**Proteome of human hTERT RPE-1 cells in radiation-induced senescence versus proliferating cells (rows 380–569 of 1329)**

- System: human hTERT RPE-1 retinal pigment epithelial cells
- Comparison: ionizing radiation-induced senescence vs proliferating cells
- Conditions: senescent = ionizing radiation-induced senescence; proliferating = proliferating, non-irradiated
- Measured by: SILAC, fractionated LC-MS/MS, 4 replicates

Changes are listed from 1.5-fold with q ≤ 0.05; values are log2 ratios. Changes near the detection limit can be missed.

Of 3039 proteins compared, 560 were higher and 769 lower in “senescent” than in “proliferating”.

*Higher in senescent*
- SH3BGRL, Adapter SH3BGRL [O75368]: +1.1, 3/3 agree
- ALDOA, Fructose-bisphosphate aldolase A [P04075]: +1.1, 4/4 agree
- GOPC, Golgi-associated PDZ and coiled-coil motif-containing protein [Q9HD26]: +1.1, 3/3 agree
- SLC12A4, Solute carrier family 12 member 4 [Q9UP95]: +1.1, 4/4 agree
- GNS, N-acetylglucosamine-6-sulfatase [P15586]: +1.1, 4/4 agree
- MAGED2, Melanoma-associated antigen D2 [Q9UNF1]: +1.1, 3/3 agree
- CPD, Carboxypeptidase D [O75976]: +1.1, 4/4 agree
- PRDX5, Peroxiredoxin-5, mitochondrial [P30044]: +1.1, 4/4 agree
- UBXN6, UBX domain-containing protein 6 [Q9BZV1]: +1.1, 4/4 agree
- GSTM2, Glutathione S-transferase Mu 2 [P28161]: +1.1, 4/4 agree
- CTSB, Cathepsin B [P07858]: +1.1, 4/4 agree
- RAB5B, Ras-related protein Rab-5B [P61020]: +1.1, 4/4 agree
- CAMK2G, Calcium/calmodulin-dependent protein kinase type II subunit gamma [Q13555]: +1.1, 4/4 agree
- SLC25A4, ADP/ATP translocase 1 [P12235]: +1.1, 4/4 agree
- HSD17B12, Very-long-chain 3-oxoacyl-CoA reductase [Q53GQ0]: +1.1, 2/2 agree
- CAMK2D, Calcium/calmodulin-dependent protein kinase type II subunit delta [Q13557]: +1.1, 4/4 agree
- ANKRD13A, Ankyrin repeat domain-containing protein 13A [Q8IZ07]: +1.1, 2/2 agree
- RRAS, Ras-related protein R-Ras [P10301]: +1.1, 2/2 agree
- LPCAT2, Lysophosphatidylcholine acyltransferase 2 [Q7L5N7]: +1.0, 3/3 agree
- CAV1, Caveolin-1 [Q03135]: +1.0, 4/4 agree
- RTN4, Reticulon-4 [Q9NQC3]: +1.0, 4/4 agree
- LOX, Protein-lysine 6-oxidase [P28300]: +1.0, 4/4 agree
- TXNRD1, Thioredoxin reductase 1, cytoplasmic [Q16881]: +1.0, 4/4 agree
- PCYOX1L, Prenylcysteine oxidase 1-like [Q8NBM8]: +1.0, 3/3 agree
- PNPO, Pyridoxine-5'-phosphate oxidase [Q9NVS9]: +1.0, 4/4 agree
- PPP1R12C, Protein phosphatase 1 regulatory subunit 12C [Q9BZL4]: +1.0, 3/3 agree
- PGM1, Phosphoglucomutase-1 [P36871]: +1.0, 4/4 agree
- ACOT8, Acyl-coenzyme A thioesterase 8 [O14734]: +1.0, 4/4 agree
- OSBPL3, Oxysterol-binding protein-related protein 3 [Q9H4L5]: +1.0, 4/4 agree
- MOGS, Mannosyl-oligosaccharide glucosidase [Q13724]: +1.0, 4/4 agree
- RCN1, Reticulocalbin-1 [Q15293]: +1.0, 4/4 agree
- CCDC32, Coiled-coil domain-containing protein 32 [Q9BV29]: +1.0, 3/3 agree
- H6PD, GDH/6PGL endoplasmic bifunctional protein [O95479]: +1.0, 3/3 agree
- STING1, Stimulator of interferon genes protein [Q86WV6]: +1.0, 2/2 agree
- PXDN, Peroxidasin homolog [Q92626]: +1.0, 4/4 agree
- MBOAT7, Membrane-bound acylglycerophosphatidylinositol O-acyltransferase MBOAT7 [Q96N66]: +1.0, 4/4 agree
- LMCD1, LIM and cysteine-rich domains protein 1 [Q9NZU5]: +1.0, 4/4 agree
- ITGA11, Integrin alpha-11 [Q9UKX5]: +1.0, 4/4 agree
- NEU1, Sialidase-1 [Q99519]: +1.0, 2/2 agree
- RIDA, 2-iminobutanoate/2-iminopropanoate deaminase [P52758]: +1.0, 2/2 agree
- TRAM1, Translocating chain-associated membrane protein 1 [Q15629]: +1.0, 4/4 agree
- GSTK1, Glutathione S-transferase kappa 1 [Q9Y2Q3]: +1.0, 2/2 agree
- PCYOX1, Prenylcysteine oxidase 1 [Q9UHG3]: +1.0, 4/4 agree
- WNT5B, Protein Wnt-5b [Q9H1J7]: +1.0, 4/4 agree
- PLIN3, Perilipin-3 [O60664]: +1.0, 4/4 agree
- LPIN1, Phosphatidate phosphatase LPIN1 [Q14693]: +1.0, 4/4 agree
- CMPK1, UMP-CMP kinase [P30085]: +1.0, 4/4 agree
- PRKAG1, 5'-AMP-activated protein kinase subunit gamma-1 [P54619]: +1.0, 3/3 agree
- CAP2, Adenylyl cyclase-associated protein 2 [P40123]: +1.0, 4/4 agree
- RABAC1, Prenylated Rab acceptor protein 1 [Q9UI14]: +1.0, 4/4 agree
- PFKL, ATP-dependent 6-phosphofructokinase, liver type [P17858]: +1.0, 4/4 agree
- STAT1, Signal transducer and activator of transcription 1-alpha/beta [P42224]: +1.0, 4/4 agree
- TRADD, Tumor necrosis factor receptor type 1-associated DEATH domain protein [Q15628]: +1.0, 3/3 agree
- LACTB, Serine beta-lactamase-like protein LACTB, mitochondrial [P83111]: +1.0, 4/4 agree
- SLC25A1, Tricarboxylate transport protein, mitochondrial [P53007]: +1.0, 3/3 agree
- CDKN1A, Cyclin-dependent kinase inhibitor 1 [P38936]: +1.0, 3/3 agree
- S100A11, Protein S100-A11 [P31949]: +1.0, 3/3 agree
- GSS, Glutathione synthetase [P48637]: +1.0, 4/4 agree
- LNPK, Endoplasmic reticulum junction formation protein lunapark [Q9C0E8]: +1.0, 4/4 agree
- ENAH, Protein enabled homolog [Q8N8S7]: +1.0, 4/4 agree
- ATP6V0D1, V-type proton ATPase subunit d 1 [P61421]: +1.0, 2/2 agree
- RAPH1, Ras-associated and pleckstrin homology domains-containing protein 1 [Q70E73]: +1.0, 4/4 agree
- DNPH1, 5-hydroxymethyl-dUMP N-hydrolase [O43598]: +1.0, 2/2 agree
- ATP13A1, Endoplasmic reticulum transmembrane helix translocase [Q9HD20]: +1.0, 4/4 agree
- SIRT2, NAD-dependent protein deacetylase sirtuin-2 [Q8IXJ6]: +1.0, 4/4 agree
- LASP1, LIM and SH3 domain protein 1 [Q14847]: +1.0, 4/4 agree
- TBC1D8B, TBC1 domain family member 8B [Q0IIM8]: +1.0, 4/4 agree
- METTL26, Methyltransferase-like 26 [Q96S19]: +0.9, 2/2 agree
- NRBF2, Nuclear receptor-binding factor 2 [Q96F24]: +0.9, 4/4 agree
- MYO6, Unconventional myosin-VI [Q9UM54]: +0.9, 4/4 agree
- FAHD2A/FAHD2B, Oxaloacetate tautomerase FAHD2A, mitochondrial [Q96GK7]: +0.9, 4/4 agree
- CTSA, Lysosomal protective protein [P10619]: +0.9, 3/3 agree
- GCLC, Glutamate--cysteine ligase catalytic subunit [P48506]: +0.9, 4/4 agree
- LAMTOR1, Ragulator complex protein LAMTOR1 [Q6IAA8]: +0.9, 3/3 agree
- RABGGTA, Geranylgeranyl transferase type-2 subunit alpha [Q92696]: +0.9, 4/4 agree
- RNF14, E3 ubiquitin-protein ligase RNF14 [Q9UBS8]: +0.9, 2/2 agree
- PACS1, Phosphofurin acidic cluster sorting protein 1 [Q6VY07]: +0.9, 4/4 agree
- NCDN, Neurochondrin [Q9UBB6]: +0.9, 4/4 agree
- FBLIM1, Filamin-binding LIM protein 1 [Q8WUP2]: +0.9, 2/2 agree
- PALLD, Palladin [Q8WX93]: +0.9, 4/4 agree
- CLTB, Clathrin light chain B [P09497]: +0.9, 3/3 agree
- PLOD1, Procollagen-lysine,2-oxoglutarate 5-dioxygenase 1 [Q02809]: +0.9, 4/4 agree
- GUK1, Guanylate kinase [Q16774]: +0.9, 4/4 agree
- RILPL1, RILP-like protein 1 [Q5EBL4]: +0.9, 4/4 agree
- FLNC, Filamin-C [Q14315]: +0.9, 4/4 agree
- ATP6V1A, V-type proton ATPase catalytic subunit A [P38606]: +0.9, 4/4 agree
- LAMP1, Lysosome-associated membrane glycoprotein 1 [P11279]: +0.9, 4/4 agree
- STX5, Syntaxin-5 [Q13190]: +0.9, 3/3 agree
- TP53I3, Quinone oxidoreductase PIG3 [Q53FA7]: +0.9, 3/3 agree
- CEMIP2, Cell surface hyaluronidase CEMIP2 [Q9UHN6]: +0.9, 3/3 agree
- G6PD, Glucose-6-phosphate 1-dehydrogenase [P11413]: +0.9, 4/4 agree
- ASAP2, Arf-GAP with SH3 domain, ANK repeat and PH domain-containing protein 2 [O43150]: +0.9, 4/4 agree
- MAST4/MAST1/MAST2, Microtubule-associated serine/threonine-protein kinase 4 [O15021]: +0.9, 4/4 agree
- DOCK5, Dedicator of cytokinesis protein 5 [Q9H7D0]: +0.9, 2/2 agree
- NIT1, Deaminated glutathione amidase [Q86X76]: +0.9, 4/4 agree

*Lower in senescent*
- HCFC1, Host cell factor 1 [P51610]: -1.4, 4/4 agree
- BUD31, Protein BUD31 homolog [P41223]: -1.4, 3/3 agree
- RCC2, Protein RCC2 [Q9P258]: -1.4, 4/4 agree
- MTHFD2, Bifunctional methylenetetrahydrofolate dehydrogenase/cyclohydrolase, mitochondrial [P13995]: -1.4, 3/3 agree
- UBTF, Nucleolar transcription factor 1 [P17480]: -1.4, 3/3 agree
- MAT2A, S-adenosylmethionine synthase isoform type-2 [P31153]: -1.4, 4/4 agree
- AHCTF1, Protein ELYS [Q8WYP5]: -1.4, 3/3 agree
- ZNF207, BUB3-interacting and GLEBS motif-containing protein ZNF207 [O43670]: -1.4, 3/3 agree
- THOC7, THO complex subunit 7 [Q6I9Y2]: -1.4, 2/2 agree
- CHLSN, Protein cholesin [Q9BRJ6]: -1.4, 4/4 agree
- HNRNPH3, Heterogeneous nuclear ribonucleoprotein H3 [P31942]: -1.4, 4/4 agree
- SNRNP40, U5 small nuclear ribonucleoprotein 40 kDa protein [Q96DI7]: -1.4, 2/2 agree
- EXOSC6, Exosome complex component MTR3 [Q5RKV6]: -1.4, 2/2 agree
- KDM2A, Lysine-specific demethylase 2A [Q9Y2K7]: -1.4, 2/2 agree
- ESF1, ESF1 homolog [Q9H501]: -1.4, 2/2 agree
- NOP2, 28S rRNA (cytosine(4447)-C(5))-methyltransferase [P46087]: -1.4, 4/4 agree
- TRIM28, Transcription intermediary factor 1-beta [Q13263]: -1.4, 4/4 agree
- SOAT1, Sterol O-acyltransferase 1 [P35610]: -1.4, 2/2 agree
- RBM3, RNA-binding protein 3 [P98179]: -1.3, 2/2 agree
- GEMIN5, Gem-associated protein 5 [Q8TEQ6]: -1.3, 4/4 agree
- RPRD2, Regulation of nuclear pre-mRNA domain-containing protein 2 [Q5VT52]: -1.3, 2/2 agree
- NOC4L, Nucleolar complex protein 4 homolog [Q9BVI4]: -1.3, 2/2 agree
- GABPA, GA-binding protein alpha chain [Q06546]: -1.3, 3/3 agree
- RTF2, Replication termination factor 2 [Q9BY42]: -1.3, 3/3 agree
- SMU1, WD40 repeat-containing protein SMU1 [Q2TAY7]: -1.3, 4/4 agree
- DDX56, Probable ATP-dependent RNA helicase DDX56 [Q9NY93]: -1.3, 4/4 agree
- EIF4A3, Eukaryotic initiation factor 4A-III [P38919]: -1.3, 3/3 agree
- DCAF13, DDB1- and CUL4-associated factor 13 [Q9NV06]: -1.3, 4/4 agree
- MEPCE, 7SK snRNA methylphosphate capping enzyme [Q7L2J0]: -1.3, 2/2 agree
- HHIP, Hedgehog-interacting protein [Q96QV1]: -1.3, 4/4 agree
- RBM39, RNA-binding protein 39 [Q14498]: -1.3, 4/4 agree
- LARP4, La-related protein 4 [Q71RC2]: -1.3, 4/4 agree
- DHX15, ATP-dependent RNA helicase DHX15 [O43143]: -1.3, 4/4 agree
- RBM14, RNA-binding protein 14 [Q96PK6]: -1.3, 4/4 agree
- NCOR2, Nuclear receptor corepressor 2 [Q9Y618]: -1.3, 3/3 agree
- CSTF2T, Cleavage stimulation factor subunit 2 tau variant [Q9H0L4]: -1.3, 3/3 agree
- HNRNPU, Heterogeneous nuclear ribonucleoprotein U [Q00839]: -1.3, 4/4 agree
- C8orf33, UPF0488 protein C8orf33 [Q9H7E9]: -1.3, 3/3 agree
- HNRNPA1/HNRNPA1L3, Heterogeneous nuclear ribonucleoprotein A1 [P09651]: -1.3, 4/4 agree
- RBM22, Pre-mRNA-splicing factor RBM22 [Q9NW64]: -1.3, 2/2 agree
- CTBP2, C-terminal-binding protein 2 [P56545]: -1.3, 4/4 agree
- NCBP1, Nuclear cap-binding protein subunit 1 [Q09161]: -1.3, 4/4 agree
- NELFB, Negative elongation factor B [Q8WX92]: -1.3, 4/4 agree
- PFAS, Phosphoribosylformylglycinamidine synthase [O15067]: -1.3, 4/4 agree
- SFPQ, Splicing factor, proline- and glutamine-rich [P23246]: -1.3, 4/4 agree
- DNAJC8, DnaJ homolog subfamily C member 8 [O75937]: -1.3, 4/4 agree
- CSE1L, Exportin-2 [P55060]: -1.3, 4/4 agree
- IK, Protein Red [Q13123]: -1.3, 3/3 agree
- TTC4, Tetratricopeptide repeat protein 4 [O95801]: -1.2, 4/4 agree
- TOP1, DNA topoisomerase 1 [P11387]: -1.2, 4/4 agree
- CTR9, RNA polymerase-associated protein CTR9 homolog [Q6PD62]: -1.2, 3/3 agree
- ALYREF, THO complex subunit 4 [Q86V81]: -1.2, 2/2 agree
- DHX30, ATP-dependent RNA helicase DHX30 [Q7L2E3]: -1.2, 4/4 agree
- IMP3, U3 small nucleolar ribonucleoprotein protein IMP3 [Q9NV31]: -1.2, 3/3 agree
- TCERG1, Transcription elongation regulator 1 [O14776]: -1.2, 4/4 agree
- SRRT, Serrate RNA effector molecule homolog [Q9BXP5]: -1.2, 4/4 agree
- TIMM8B, Mitochondrial import inner membrane translocase subunit Tim8 B [Q9Y5J9]: -1.2, 4/4 agree
- TRA2B, Transformer-2 protein homolog beta [P62995]: -1.2, 2/2 agree
- METAP2, Methionine aminopeptidase 2 [P50579]: -1.2, 4/4 agree
- SART1, U4/U6.U5 tri-snRNP-associated protein 1 [O43290]: -1.2, 4/4 agree
- PRPF3, U4/U6 small nuclear ribonucleoprotein Prp3 [O43395]: -1.2, 4/4 agree
- UBAP2, Ubiquitin-associated protein 2 [Q5T6F2]: -1.2, 4/4 agree
- SYNJ2, Synaptojanin-2 [O15056]: -1.2, 4/4 agree
- TJP2, Tight junction protein 2 [Q9UDY2]: -1.2, 4/4 agree
- SHMT2, Serine hydroxymethyltransferase, mitochondrial [P34897]: -1.2, 4/4 agree
- SIPA1L3, Signal-induced proliferation-associated 1-like protein 3 [O60292]: -1.2, 3/3 agree
- SRSF7, Serine/arginine-rich splicing factor 7 [Q16629]: -1.2, 4/4 agree
- DHX9, ATP-dependent RNA helicase A [Q08211]: -1.2, 4/4 agree
- GPAT3, Glycerol-3-phosphate acyltransferase 3 [Q53EU6]: -1.2, 3/3 agree
- PRPF8, Pre-mRNA-processing-splicing factor 8 [Q6P2Q9]: -1.2, 4/4 agree
- POLR2I, DNA-directed RNA polymerase II subunit RPB9 [P36954]: -1.2, 3/3 agree
- CPSF2, Cleavage and polyadenylation specificity factor subunit 2 [Q9P2I0]: -1.2, 4/4 agree
- DHX38, Pre-mRNA-splicing factor ATP-dependent RNA helicase PRP16 [Q92620]: -1.2, 3/3 agree
- NUP188, Nucleoporin NUP188 [Q5SRE5]: -1.2, 4/4 agree
- SNRNP200, U5 small nuclear ribonucleoprotein 200 kDa helicase [O75643]: -1.2, 4/4 agree
- GTF3C1, General transcription factor 3C polypeptide 1 [Q12789]: -1.2, 3/3 agree
- SAP30BP, SAP30-binding protein [Q9UHR5]: -1.2, 2/2 agree
- AKAP8, A-kinase anchor protein 8 [O43823]: -1.2, 4/4 agree
- HNRNPC, Heterogeneous nuclear ribonucleoproteins C1/C2 [P07910]: -1.2, 4/4 agree
- MRTO4, mRNA turnover protein 4 homolog [Q9UKD2]: -1.2, 4/4 agree
- XRN2, 5'-3' exoribonuclease 2 [Q9H0D6]: -1.2, 4/4 agree
- IRF2BPL, Probable E3 ubiquitin-protein ligase IRF2BPL [Q9H1B7]: -1.2, 4/4 agree
- CCAR2, Cell cycle and apoptosis regulator protein 2 [Q8N163]: -1.2, 4/4 agree
- ANAPC7, Anaphase-promoting complex subunit 7 [Q9UJX3]: -1.2, 3/3 agree
- RPRD1B, Regulation of nuclear pre-mRNA domain-containing protein 1B [Q9NQG5]: -1.2, 2/2 agree
- RNF40, E3 ubiquitin-protein ligase BRE1B [O75150]: -1.2, 2/2 agree
- PRPF4, U4/U6 small nuclear ribonucleoprotein Prp4 [O43172]: -1.2, 4/4 agree
- RCL1, RNA 3'-terminal phosphate cyclase-like protein [Q9Y2P8]: -1.2, 2/2 agree
- TUBGCP3, Gamma-tubulin complex component 3 [Q96CW5]: -1.2, 4/4 agree
- SRSF1, Serine/arginine-rich splicing factor 1 [Q07955]: -1.2, 4/4 agree
- CEP170, Centrosomal protein of 170 kDa [Q5SW79]: -1.2, 4/4 agree
- UTP14A, U3 small nucleolar RNA-associated protein 14 homolog A [Q9BVJ6]: -1.2, 3/3 agree
- KHSRP, Far upstream element-binding protein 2 [Q92945]: -1.2, 4/4 agree
- PUM3, Pumilio homolog 3 [Q15397]: -1.2, 4/4 agree
- HNRNPD, Heterogeneous nuclear ribonucleoprotein D0 [Q14103]: -1.2, 4/4 agree